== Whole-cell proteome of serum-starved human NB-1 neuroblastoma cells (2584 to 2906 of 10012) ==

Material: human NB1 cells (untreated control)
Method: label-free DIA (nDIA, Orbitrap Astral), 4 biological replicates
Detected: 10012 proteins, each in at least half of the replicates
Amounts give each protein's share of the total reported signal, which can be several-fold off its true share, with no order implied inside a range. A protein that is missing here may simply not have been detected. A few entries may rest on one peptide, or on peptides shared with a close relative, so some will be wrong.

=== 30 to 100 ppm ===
AAAS, Aladin [Q9NRG9]
AATF, Protein AATF [Q9NY61]
ABCC1, Multidrug resistance-associated protein 1 [P33527]
ABCF3, ATP-binding cassette sub-family F member 3 [Q9NUQ8]
ACAA1, 3-ketoacyl-CoA thiolase, peroxisomal [P09110]
ACBD6, Acyl-CoA-binding domain-containing protein 6 [Q9BR61]
ADD3, Gamma-adducin [Q9UEY8]
ADI1, Acireductone dioxygenase [Q9BV57]
ADNP, Activity-dependent neuroprotector homeobox protein [Q9H2P0]
AFG2A, ATPase family gene 2 protein homolog A [Q8NB90]
AGAP3, Arf-GAP with GTPase, ANK repeat and PH domain-containing protein 3 [Q96P47]
ALDH1L2, Mitochondrial 10-formyltetrahydrofolate dehydrogenase [Q3SY69]
ALDH4A1, Delta-1-pyrroline-5-carboxylate dehydrogenase, mitochondrial [P30038]
ALG2, Alpha-1,3/1,6-mannosyltransferase ALG2 [Q9H553]
ANAPC7, Anaphase-promoting complex subunit 7 [Q9UJX3]
APOO, MICOS complex subunit MIC26 [Q9BUR5]
APPL1, DCC-interacting protein 13-alpha [Q9UKG1]
ARHGAP35, Rho GTPase-activating protein 35 [Q9NRY4]
ARHGEF11, Rho guanine nucleotide exchange factor 11 [O15085]
ARMC1, Armadillo repeat-containing protein 1 [Q9NVT9]
ATP6AP2, Renin receptor [O75787]
ATP7A, Copper-transporting ATPase 1 [Q04656]
B3GAT3, Galactosylgalactosylxylosylprotein 3-beta-glucuronosyltransferase 3 [O94766]
BCAT2, Branched-chain-amino-acid aminotransferase, mitochondrial [O15382]
BLOC1S1, Biogenesis of lysosome-related organelles complex 1 subunit 1 [P78537]
BRD3, Bromodomain-containing protein 3 [Q15059]
C11orf54, Ester hydrolase C11orf54 [Q9H0W9]
C11orf98, Uncharacterized protein C11orf98 [E9PRG8]
C8orf82, UPF0598 protein C8orf82 [Q6P1X6]
CAMSAP2, Calmodulin-regulated spectrin-associated protein 2 [Q08AD1]
CBL, E3 ubiquitin-protein ligase CBL [P22681]
CCDC93, Coiled-coil domain-containing protein 93 [Q567U6]
CD320, CD320 antigen [Q9NPF0]
CD99, CD99 antigen [P14209]
CDC23, Cell division cycle protein 23 homolog [Q9UJX2]
CDC27, Cell division cycle protein 27 homolog [P30260]
CEBPZ, CCAAT/enhancer-binding protein zeta [Q03701]
CHMP7, Charged multivesicular body protein 7 [Q8WUX9]
CHTF18, Chromosome transmission fidelity protein 18 homolog [Q8WVB6]
CIT, Citron Rho-interacting kinase [O14578]
CLTB, Clathrin light chain B [P09497]
CMSS1, Protein CMSS1 [Q9BQ75]
CNOT3, CCR4-NOT transcription complex subunit 3 [O75175]
CNOT7, CCR4-NOT transcription complex subunit 7 [Q9UIV1]
COIL, Coilin [P38432]
COQ8A, Atypical kinase COQ8A, mitochondrial [Q8NI60]
COX6B1, Cytochrome c oxidase subunit 6B1 [P14854]
CPVL, Probable serine carboxypeptidase CPVL [Q9H3G5]
CRNKL1, Crooked neck-like protein 1 [Q9BZJ0]
CSRP1, Cysteine and glycine-rich protein 1 [P21291]
CWC15, Spliceosome-associated protein CWC15 homolog [Q9P013]
DBT, Lipoamide acyltransferase component of branched-chain alpha-keto acid dehydrogenase complex, mitochondrial [P11182]
DCAF1, DDB1- and CUL4-associated factor 1 [Q9Y4B6]
DCAF13, DDB1- and CUL4-associated factor 13 [Q9NV06]
DCAF8, DDB1- and CUL4-associated factor 8 [Q5TAQ9]
DCK, Deoxycytidine kinase [P27707]
DCTN4, Dynactin subunit 4 [Q9UJW0]
DCTN5, Dynactin subunit 5 [Q9BTE1]
DDRGK1, DDRGK domain-containing protein 1 [Q96HY6]
DDX10, Probable ATP-dependent RNA helicase DDX10 [Q13206]
DDX41, Probable ATP-dependent RNA helicase DDX41 [Q9UJV9]
DENR, Density-regulated protein [O43583]
DHX8, ATP-dependent RNA helicase DHX8 [Q14562]
DLG1, Disks large homolog 1 [Q12959]
DNAJC13, DnaJ homolog subfamily C member 13 [O75165]
DNTTIP2, Deoxynucleotidyltransferase terminal-interacting protein 2 [Q5QJE6]
DOCK7, Dedicator of cytokinesis protein 7 [Q96N67]
DPM3, Dolichol-phosphate mannosyltransferase subunit 3 [Q9P2X0]
DR1, Protein Dr1 [Q01658]
DRG2, Developmentally-regulated GTP-binding protein 2 [P55039]
EGFR, Epidermal growth factor receptor [P00533]
ELMO2, Engulfment and cell motility protein 2 [Q96JJ3]
EML3, Echinoderm microtubule-associated protein-like 3 [Q32P44]
ENDOD1, Endonuclease domain-containing 1 protein [O94919]
EPB41L3, Band 4.1-like protein 3 [Q9Y2J2]
ERAP1, Endoplasmic reticulum aminopeptidase 1 [Q9NZ08]
ERGIC3, Endoplasmic reticulum-Golgi intermediate compartment protein 3 [Q9Y282]
ERLEC1, Endoplasmic reticulum lectin 1 [Q96DZ1]
EXOC2, Exocyst complex component 2 [Q96KP1]
EXOSC6, Exosome complex component MTR3 [Q5RKV6]
EXOSC7, Exosome complex component RRP42 [Q15024]
EXOSC8, Exosome complex component RRP43 [Q96B26]
FAM210B, Protein FAM210B, mitochondrial [Q96KR6]
FANCI, Fanconi anemia group I protein [Q9NVI1]
FARP1, FERM, ARHGEF and pleckstrin domain-containing protein 1 [Q9Y4F1]
FBXL18, F-box/LRR-repeat protein 18 [Q96ME1]
FERMT1, Fermitin family homolog 1 [Q9BQL6]
FILIP1L, Filamin A-interacting protein 1-like [Q4L180]
FMNL2, Formin-like protein 2 [Q96PY5]
FN3KRP, Ketosamine-3-kinase [Q9HA64]
FOXRED1, FAD-dependent oxidoreductase domain-containing protein 1 [Q96CU9]
FSD1, Fibronectin type III and SPRY domain-containing protein 1 [Q9BTV5]
FUNDC2, FUN14 domain-containing protein 2 [Q9BWH2]
FXYD6, FXYD domain-containing ion transport regulator 6 [Q9H0Q3]
GABPA, GA-binding protein alpha chain [Q06546]
GATAD2A, Transcriptional repressor p66-alpha [Q86YP4]
GBE1, 1,4-alpha-glucan-branching enzyme [Q04446]
GIPC1, PDZ domain-containing protein GIPC1 [O14908]
GLIPR2, Golgi-associated plant pathogenesis-related protein 1 [Q9H4G4]
GLMN, Glomulin [Q92990]
GMDS, GDP-mannose 4,6 dehydratase [O60547]
GMPR, GMP reductase 1 [P36959]
GMPR2, GMP reductase 2 [Q9P2T1]
GOLGA7, Golgin subfamily A member 7 [Q7Z5G4]
GPHN, Gephyrin [Q9NQX3]
GTF2F1, General transcription factor IIF subunit 1 [P35269]
GTF3C1, General transcription factor 3C polypeptide 1 [Q12789]
GTF3C5, General transcription factor 3C polypeptide 5 [Q9Y5Q8]
GUSB, Beta-glucuronidase [P08236]
H3C15, Histone H3.2 [Q71DI3]
HAT1, Histone acetyltransferase type B catalytic subunit [O14929]
HECW2, E3 ubiquitin-protein ligase HECW2 [Q9P2P5]
HLA-C, HLA class I histocompatibility antigen, C alpha chain [P10321]
HSF1, Heat shock factor protein 1 [Q00613]
HTRA2, Serine protease HTRA2, mitochondrial [O43464]
INTS7, Integrator complex subunit 7 [Q9NVH2]
ISY1, Pre-mRNA-splicing factor ISY1 homolog [Q9ULR0]
ITGAE, Integrin alpha-E [P38570]
IWS1, Protein IWS1 homolog [Q96ST2]
KDM2A, Lysine-specific demethylase 2A [Q9Y2K7]
KDM3B, Lysine-specific demethylase 3B [Q7LBC6]
KIF14, Kinesin-like protein KIF14 [Q15058]
KIF23, Kinesin-like protein KIF23 [Q02241]
KPNA1, Importin subunit alpha-5 [P52294]
KPNA5, Importin subunit alpha-6 [O15131]
KRAS, GTPase KRas [P01116]
KRT14, Keratin, type I cytoskeletal 14 [P02533]
LAMP5, Lysosome-associated membrane glycoprotein 5 [Q9UJQ1]
LAMTOR4, Ragulator complex protein LAMTOR4 [Q0VGL1]
LARP4B, La-related protein 4B [Q92615]
LARS2, Leucine--tRNA ligase, mitochondrial [Q15031]
LBH, Protein LBH [Q53QV2]
LCMT1, Leucine carboxyl methyltransferase 1 [Q9UIC8]
LEMD2, LEM domain-containing protein 2 [Q8NC56]
LIG1, DNA ligase 1 [P18858]
LIMS1, LIM and senescent cell antigen-like-containing domain protein 1 [P48059]
LLPH, Protein LLP homolog [Q9BRT6]
LMAN2L, VIP36-like protein [Q9H0V9]
LPCAT1, Lysophosphatidylcholine acyltransferase 1 [Q8NF37]
LPCAT3, Lysophospholipid acyltransferase 5 [Q6P1A2]
LRRC20, Leucine-rich repeat-containing protein 20 [Q8TCA0]
MACF1, Microtubule-actin cross-linking factor 1, isoforms 1/2/3/4/5 [Q9UPN3]
MAN2B1, Lysosomal alpha-mannosidase [O00754]
MAP2K1, Dual specificity mitogen-activated protein kinase kinase 1 [Q02750]
MATK, Megakaryocyte-associated tyrosine-protein kinase [P42679]
MBLAC2, Acyl-coenzyme A thioesterase MBLAC2 [Q68D91]
MCFD2, Multiple coagulation factor deficiency protein 2 [Q8NI22]
MFN2, Mitofusin-2 [O95140]
Mgu, Uroporphyrinogen-III synthase [P10746]
MMGT1, ER membrane protein complex subunit 5 [Q8N4V1]
MMP11, Stromelysin-3 [P24347]
MON2, Protein MON2 homolog [Q7Z3U7]
MPC2, Mitochondrial pyruvate carrier 2 [O95563]
MPG, DNA-3-methyladenine glycosylase [P29372]
MRI1, Methylthioribose-1-phosphate isomerase [Q9BV20]
MRPL16, Large ribosomal subunit protein uL16m [Q9NX20]
MRPL57, Large ribosomal subunit protein mL63 [Q9BQC6]
MRRF, Ribosome-recycling factor, mitochondrial [Q96E11]
MTMR2, Phosphatidylinositol-3,5-bisphosphate 3-phosphatase MTMR2 [Q13614]
MTMR6, Phosphatidylinositol-3,5-bisphosphate 3-phosphatase MTMR6 [Q9Y217]
MTOR, Serine/threonine-protein kinase mTOR [P42345]
MVB12A, Multivesicular body subunit 12A [Q96EY5]
MYRIP, Rab effector MyRIP [Q8NFW9]
NAPG, Gamma-soluble NSF attachment protein [Q99747]
NARS2, Asparaginyl-tRNA synthetase [Q96I59]
NCK1, SH2/SH3 adapter protein NCK1 [P16333]
NCS1, Neuronal calcium sensor 1 [P62166]
NDUFB6, NADH dehydrogenase [ubiquinone] 1 beta subcomplex subunit 6 [O95139]
NECAP1, Adaptin ear-binding coat-associated protein 1 [Q8NC96]
NEK7, Serine/threonine-protein kinase Nek7 [Q8TDX7]
NFS1, Cysteine desulfurase [Q9Y697]
NFU1, NFU1 iron-sulfur cluster scaffold homolog, mitochondrial [Q9UMS0]
NOC4L, Nucleolar complex protein 4 homolog [Q9BVI4]
NRP1, Neuropilin-1 [O14786]
NUBP1, Cytosolic Fe-S cluster assembly factor NUBP1 [P53384]
NUCKS1, Nuclear ubiquitous casein and cyclin-dependent kinase substrate 1 [Q9H1E3]
NUDCD2, NudC domain-containing protein 2 [Q8WVJ2]
NUDT2, Bis(5'-nucleosyl)-tetraphosphatase [asymmetrical] [P50583]
NUFIP2, FMR1-interacting protein NUFIP2 [Q7Z417]
NUP37, Nucleoporin Nup37 [Q8NFH4]
OCRL, Inositol polyphosphate 5-phosphatase OCRL [Q01968]
OXA1L, Mitochondrial inner membrane protein OXA1L [Q15070]
PADI2, Protein-arginine deiminase type-2 [Q9Y2J8]
PAF1, RNA polymerase II-associated factor 1 homolog [Q8N7H5]
PAPSS2, Bifunctional 3'-phosphoadenosine 5'-phosphosulfate synthase 2 [O95340]
PAXX, Protein PAXX [Q9BUH6]
PBXIP1, Pre-B-cell leukemia transcription factor-interacting protein 1 [Q96AQ6]
PCBD2, Pterin-4-alpha-carbinolamine dehydratase 2 [Q9H0N5]
PCCB, Propionyl-CoA carboxylase beta chain, mitochondrial [P05166]
PDHX, Pyruvate dehydrogenase protein X component, mitochondrial [O00330]
PEX11B, Peroxisomal membrane protein 11B [O96011]
PGAP1, GPI inositol-deacylase [Q75T13]
PGGT1B, Geranylgeranyl transferase type-1 subunit beta [P53609]
PHYHIP, Phytanoyl-CoA hydroxylase-interacting protein [Q92561]
PIH1D1, PIH1 domain-containing protein 1 [Q9NWS0]
PITPNA, Phosphatidylinositol transfer protein alpha isoform [Q00169]
PITRM1, Presequence protease, mitochondrial [Q5JRX3]
POGLUT1, Protein O-glucosyltransferase 1 [Q8NBL1]
POGLUT2, Protein O-glucosyltransferase 2 [Q6UW63]
POLD1, DNA polymerase delta catalytic subunit [P28340]
POP1, Ribonucleases P/MRP protein subunit POP1 [Q99575]
PPIF, Peptidyl-prolyl cis-trans isomerase F, mitochondrial [P30405]
PPM1A, Protein phosphatase 1A [P35813]
PPP1R12A, Protein phosphatase 1 regulatory subunit 12A [O14974]
PRC1, Protein regulator of cytokinesis 1 [O43663]
PRKCA, Protein kinase C alpha type [P17252]
PRMT3, Protein arginine N-methyltransferase 3 [O60678]
PRP4K, Serine/threonine-protein kinase PRP4 homolog [Q13523]
PRPF38B, Pre-mRNA-splicing factor 38B [Q5VTL8]
PSMB8, Proteasome subunit beta type-8 [P28062]
PSMB9, Proteasome subunit beta type-9 [P28065]
PSMD10, 26S proteasome non-ATPase regulatory subunit 10 [O75832]
PTGR1, Prostaglandin reductase 1 [Q14914]
PURA, Transcriptional activator protein Pur-alpha [Q00577]
QRICH1, Transcriptional regulator QRICH1 [Q2TAL8]
RAB33B, Ras-related protein Rab-33B [Q9H082]
RAB4B, Ras-related protein Rab-4B [P61018]
RAB6D, Ras-related protein Rab-6D [Q53S08]
RAB8B, Ras-related protein Rab-8B [Q92930]
RABGGTA, Geranylgeranyl transferase type-2 subunit alpha [Q92696]
RBM38, RNA-binding protein 38 [Q9H0Z9]
RBX1, E3 ubiquitin-protein ligase RBX1 [P62877]
RCL1, RNA 3'-terminal phosphate cyclase-like protein [Q9Y2P8]
REXO2, Oligoribonuclease, mitochondrial [Q9Y3B8]
RHOG, Rho-related GTP-binding protein RhoG [P84095]
RIC8A, Chaperone Ric-8A [Q9NPQ8]
RIF1, Telomere-associated protein RIF1 [Q5UIP0]
RMDN3, Regulator of microtubule dynamics protein 3 [Q96TC7]
RMND1, Required for meiotic nuclear division protein 1 homolog [Q9NWS8]
RNF40, E3 ubiquitin-protein ligase BRE1B [O75150]
RNMT, mRNA cap guanine-N(7) methyltransferase [O43148]
RPAP3, RNA polymerase II-associated protein 3 [Q9H6T3]
RPIA, Ribose-5-phosphate isomerase [P49247]
RPP30, Ribonuclease P protein subunit p30 [P78346]
RPS29, Small ribosomal subunit protein uS14 [P62273]
RPS6KA3, Ribosomal protein S6 kinase alpha-3 [P51812]
RRP15, RRP15-like protein [Q9Y3B9]
RRP7A, Ribosomal RNA-processing protein 7 homolog A [Q9Y3A4]
RWDD1, RWD domain-containing protein 1 [Q9H446]
S100A4, Protein S100-A4 [P26447]
SAMD1, Sterile alpha motif domain-containing protein 1 [Q6SPF0]
SCAF4, SR-related and CTD-associated factor 4 [O95104]
SCLY, Selenocysteine lyase [Q96I15]
SCML2, Sex comb on midleg-like protein 2 [Q9UQR0]
SCOC, Short coiled-coil protein [Q9UIL1]
SCYL1, N-terminal kinase-like protein [Q96KG9]
SDF2L1, Stromal cell-derived factor 2-like protein 1 [Q9HCN8]
SDF4, 45 kDa calcium-binding protein [Q9BRK5]
SEC24B, Protein transport protein Sec24B [O95487]
SEH1L, Nucleoporin SEH1 [Q96EE3]
SERPINB8, Serpin B8 [P50452]
SH3BP4, SH3 domain-binding protein 4 [Q9P0V3]
SH3GLB2, Endophilin-B2 [Q9NR46]
SHOC2, Leucine-rich repeat protein SHOC-2 [Q9UQ13]
SLC30A9, Proton-coupled zinc antiporter SLC30A9, mitochondrial [Q6PML9]
SLC35C1, GDP-fucose transporter 1 [Q96A29]
SLC39A10, Zinc transporter ZIP10 [Q9ULF5]
SLC39A14, Metal cation symporter ZIP14 [Q15043]
SMAP1, Stromal membrane-associated protein 1 [Q8IYB5]
SMARCE1, SWI/SNF-related matrix-associated actin-dependent regulator of chromatin subfamily E member 1 [Q969G3]
SMN1, Survival motor neuron protein [Q16637]
SNX12, Sorting nexin-12 [Q9UMY4]
SNX7, Sorting nexin-7 [Q9UNH6]
SP140L, Nuclear body protein SP140-like protein [Q9H930]
SPIN1, Spindlin-1 [Q9Y657]
SRGAP2, SLIT-ROBO Rho GTPase-activating protein 2 [O75044]
SRPK1, SRSF protein kinase 1 [Q96SB4]
SRPRA, Signal recognition particle receptor subunit alpha [P08240]
STAG3, Cohesin subunit SA-3 [Q9UJ98]
STIM1, Stromal interaction molecule 1 [Q13586]
STRA6, Receptor for retinol uptake STRA6 [Q9BX79]
STRIP1, Striatin-interacting protein 1 [Q5VSL9]
STRN4, Striatin-4 [Q9NRL3]
STX6, Syntaxin-6 [O43752]
SUPV3L1, ATP-dependent RNA helicase SUPV3L1, mitochondrial [Q8IYB8]
SVIL, Supervillin [O95425]
SYMPK, Symplekin [Q92797]
SYN1, Synapsin-1 [P17600]
SYT1, Synaptotagmin-1 [P21579]
TBC1D5, TBC1 domain family member 5 [Q92609]
TBRG4, FAST kinase domain-containing protein 4 [Q969Z0]
TCEA2, Transcription elongation factor A protein 2 [Q15560]
TEAD1, Transcriptional enhancer factor TEF-1 [P28347]
TERF2IP, Telomeric repeat-binding factor 2-interacting protein 1 [Q9NYB0]
TIMM8A, Mitochondrial import inner membrane translocase subunit Tim8 A [O60220]
TJP2, Tight junction protein 2 [Q9UDY2]
TKTL2, Transketolase-like protein 2 [Q9H0I9]
TMEM167B, Protein kish-B [Q9NRX6]
TMOD1, Tropomodulin-1 [P28289]
TOLLIP, Toll-interacting protein [Q9H0E2]
TOR1A, Torsin-1A [O14656]
TRAF2, TNF receptor-associated factor 2 [Q12933]
TRAPPC1, Trafficking protein particle complex subunit 1 [Q9Y5R8]
TRIM33, E3 ubiquitin-protein ligase TRIM33 [Q9UPN9]
TRIP12, E3 ubiquitin-protein ligase TRIP12 [Q14669]
TRMT6, tRNA (adenine(58)-N(1))-methyltransferase non-catalytic subunit TRM6 [Q9UJA5]
TSEN34, tRNA-splicing endonuclease subunit Sen34 [Q9BSV6]
TUBGCP3, Gamma-tubulin complex component 3 [Q96CW5]
UAP1, UDP-N-acetylhexosamine pyrophosphorylase [Q16222]
UBE3C, Ubiquitin-protein ligase E3C [Q15386]
UBE4A, Ubiquitin conjugation factor E4 A [Q14139]
UBL5, Ubiquitin-like protein 5 [Q9BZL1]
UBLCP1, Ubiquitin-like domain-containing CTD phosphatase 1 [Q8WVY7]
UBXN4, UBX domain-containing protein 4 [Q92575]
UCHL3, Ubiquitin carboxyl-terminal hydrolase isozyme L3 [P15374]
URB2, Unhealthy ribosome biogenesis protein 2 homolog [Q14146]
UROD, Uroporphyrinogen decarboxylase [P06132]
UTP15, U3 small nucleolar RNA-associated protein 15 homolog [Q8TED0]
UTP18, U3 small nucleolar RNA-associated protein 18 homolog [Q9Y5J1]
VAMP2, Vesicle-associated membrane protein 2 [P63027]
VMA21, Vacuolar ATPase assembly integral membrane protein VMA21 [Q3ZAQ7]
VPS13C, Intermembrane lipid transfer protein VPS13C [Q709C8]
VPS16, Vacuolar protein sorting-associated protein 16 homolog [Q9H269]
VPS18, Vacuolar protein sorting-associated protein 18 homolog [Q9P253]
VPS36, Vacuolar protein-sorting-associated protein 36 [Q86VN1]
VPS4A, Vacuolar protein sorting-associated protein 4A [Q9UN37]
VPS52, Vacuolar protein sorting-associated protein 52 homolog [Q8N1B4]
YRDC, Threonylcarbamoyl-AMP synthase [Q86U90]
ZCCHC3, Zinc finger CCHC domain-containing protein 3 [Q9NUD5]
ZFR, Zinc finger RNA-binding protein [Q96KR1]
ZMYND8, MYND-type zinc finger-containing chromatin reader ZMYND8 [Q9ULU4]
ZNRD2, Protein ZNRD2 [O60232]
ZPR1, Zinc finger protein ZPR1 [O75312]